## CNAG_03577 – 60S acidic ribosomal protein P0 in Cryptococcus neoformans

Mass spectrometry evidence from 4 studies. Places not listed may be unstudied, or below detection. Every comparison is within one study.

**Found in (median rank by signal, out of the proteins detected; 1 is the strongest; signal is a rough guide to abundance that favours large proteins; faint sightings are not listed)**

cultured cells; no. 70 of 2700 (3 studies, 57 to 130)

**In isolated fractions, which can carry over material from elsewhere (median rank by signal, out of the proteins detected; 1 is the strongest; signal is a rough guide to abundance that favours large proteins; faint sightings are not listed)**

cultured cells, cytoplasm; no. 210 of 820 (1 study)

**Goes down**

Cryptococcus neoformans KN99 cells | DMEM at 37°C and 5% CO2 vs YPD at 30°C, wild type | 1.5x (n=4)